== Glycine max EF1Bgamma class glutathione S-transferase (EF1Bgamma1) ==

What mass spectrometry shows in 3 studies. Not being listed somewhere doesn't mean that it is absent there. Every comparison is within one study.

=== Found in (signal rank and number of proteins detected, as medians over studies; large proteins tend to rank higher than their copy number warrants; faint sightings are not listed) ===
• tofu; #400 of 1300 (1 study)
• tempeh (microbial community with Glycine max); #380 of 1100 (1 study)
• miso (microbial community with Glycine max); #410 of 1200 (1 study)
• leaf; #1800 of 7200 (1 study)
• alternative protein food; #2000 of 4300 (1 study)